Gallus gallus RAB30, Uncharacterized protein

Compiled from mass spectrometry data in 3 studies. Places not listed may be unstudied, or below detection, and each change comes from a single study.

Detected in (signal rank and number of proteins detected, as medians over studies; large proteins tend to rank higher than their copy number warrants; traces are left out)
- chondrogenic micromass culture: #2500 of 5900 (1 study)
- brain: #3400 of 6300 (1 study)

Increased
- chondrogenic micromass cultures from chicken embryonic limb bud chondroprogenitor cells; day 15 vs day 1 of chondrogenic culture: 2.1-fold (n=3)
- chondrogenic micromass cultures from chicken embryonic limb bud chondroprogenitor cells; day 6 vs day 1 of chondrogenic culture: 1.9-fold (n=3)

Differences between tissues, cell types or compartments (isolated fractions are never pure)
- Gallus gallus embryo cells; migrasomes (collagen) vs cell body: 1.9-fold higher (n=3)
- Gallus gallus embryo cells; migrasomes (trypsin) vs cell body: 1.7-fold higher (n=2)